Title: EGH1 Ergosteryl-beta-glucosidase in Saccharomyces cerevisiae [P40566]

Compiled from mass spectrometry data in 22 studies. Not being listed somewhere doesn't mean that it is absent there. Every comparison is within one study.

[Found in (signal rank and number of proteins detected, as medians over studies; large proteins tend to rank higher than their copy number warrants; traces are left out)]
cultured cells: #2100 of 3900 (19 studies, middle half 1900 to 2600)

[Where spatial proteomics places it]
cytosol: yeast cells

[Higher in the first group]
tunicamycin (4 h) vs untreated — wild-type Saccharomyces cerevisiae cells grown in SCD medium — quantified only in WT tunicamycin 4 h (n=4)
ethanol vs glucose as carbon source, wild type — Saccharomyces cerevisiae cells — quantified only in WT ethanol (n=4)

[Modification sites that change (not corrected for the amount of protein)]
S613 phosphorylation (P40566): nitrogen starvation vs exponential growth, wild type — Saccharomyces cerevisiae wild-type cells grown in synthetic dextrose complete medium — 4.7× higher (n=6)
S617 phosphorylation (P40566): nitrogen starvation vs exponential growth, wild type — Saccharomyces cerevisiae wild-type cells grown in synthetic dextrose complete medium — 2× higher (n=6)
S618 phosphorylation (P40566): nitrogen starvation vs exponential growth, wild type — Saccharomyces cerevisiae wild-type cells grown in synthetic dextrose complete medium — 2.1× higher (n=6)
T594 phosphorylation (P40566): nitrogen starvation vs exponential growth, wild type — Saccharomyces cerevisiae wild-type cells grown in synthetic dextrose complete medium — 1.6× higher (n=6)
T610 phosphorylation (P40566): nitrogen starvation vs exponential growth, wild type — Saccharomyces cerevisiae wild-type cells grown in synthetic dextrose complete medium — 2.1× higher (n=6)